LPC O-22:0

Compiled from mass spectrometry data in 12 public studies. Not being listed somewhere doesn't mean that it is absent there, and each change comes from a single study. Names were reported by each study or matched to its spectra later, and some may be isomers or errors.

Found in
• blood plasma (Mus musculus); 4 studies
• HEK293 cells (Homo sapiens); 1 study
• blood plasma (Homo sapiens); 1 study
• HT-1080 cells (Homo sapiens); 1 study
• heart (Mus musculus); 1 study
• heart ventricle (Mus musculus); 1 study
• liver (Mus musculus); 1 study
• feces (Mus musculus); 1 study

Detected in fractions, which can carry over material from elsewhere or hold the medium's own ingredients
• kidney cortex, mitochondria (Rattus norvegicus); 1 study

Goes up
• colorectal cancer vs healthy controls, in human feces: 2.9-fold (n=30)
• infarct region 3 h after ischemia/reperfusion vs sham control, in left ventricle heart tissue of mice: 1.9-fold (n=6)
• infarct region 24 h after ischemia/reperfusion vs sham control, in left ventricle heart tissue of mice: 2.1-fold (n=6)
• infarct region 3 days after ischemia/reperfusion vs sham control, in left ventricle heart tissue of mice: 2.3-fold (n=6)
• border region 3 days after ischemia/reperfusion vs sham control, in left ventricle heart tissue of mice: 2.1-fold (n=6)
• alkylglycerol diet vs standard chow, in non-transgenic mice, in ventricles of 26-week-old male mice: 1.8-fold (n=7)

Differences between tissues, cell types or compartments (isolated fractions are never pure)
• infarct vs remote region 3 days after ischemia/reperfusion, in left ventricle heart tissue of mice: 2.2-fold higher (n=6)